Glycine max Peroxidase (LOC100803503) [I1KEL7]

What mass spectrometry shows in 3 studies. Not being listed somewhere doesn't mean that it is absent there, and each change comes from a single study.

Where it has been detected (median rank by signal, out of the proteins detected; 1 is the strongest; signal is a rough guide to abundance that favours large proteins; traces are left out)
- root; #1400 of 5500 (1 study)
- leaf; #4100 of 7200 (1 study)

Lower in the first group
- 50 mM CaCl2 vs water, in radicles of germinating soybean seeds: 3.6× (n=3)